## Arabidopsis thaliana AMT1-1 Ammonium transporter 1 member 1 [P54144]

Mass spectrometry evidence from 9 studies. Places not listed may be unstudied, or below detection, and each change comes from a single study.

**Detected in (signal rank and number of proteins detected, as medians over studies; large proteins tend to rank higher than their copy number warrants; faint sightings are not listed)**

• whole plant	no. 3200 of 4600 (3 studies, 2900 to 5700)

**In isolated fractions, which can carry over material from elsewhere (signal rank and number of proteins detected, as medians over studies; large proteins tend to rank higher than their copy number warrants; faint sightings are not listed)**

• root, plasma membrane	no. 640 of 4800 (1 study)

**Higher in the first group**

• pNHP1 line vs wild type [leaves of 28-day-old Arabidopsis thaliana plants]: 11× (n=3)
• pNHP2 line vs wild type [leaves of 28-day-old Arabidopsis thaliana plants]: 13× (n=3)
• snap33-1 mutant vs wild type [12-day-old Arabidopsis thaliana seedlings]: 2.2× (n=3)
• nitrogen starvation vs control with nitrogen [Arabidopsis thaliana Col-0 plants]: 79× (n=4)
• nitrogen starvation vs control with nitrogen, in atg5 knockout [Arabidopsis thaliana plants]: quantified only in atg5 N starvation (n=4)
• nitrogen starvation vs control with nitrogen, in atg8 nine-gene mutant [Arabidopsis thaliana plants]: quantified only in atg8 N starvation (n=4)

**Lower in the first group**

• 10 mM KNO3 vs 1 mM KNO3, in anac mutant [roots of 11-day-old Arabidopsis thaliana seedlings]: 2.1× (n=3)

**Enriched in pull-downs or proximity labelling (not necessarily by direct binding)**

• CASP1-TurboID vs cytosolic TurboID [streptavidin pull-downs from roots of Arabidopsis thaliana seedlings fed biotin]: quantified only in CASP1-TurboID (n=3)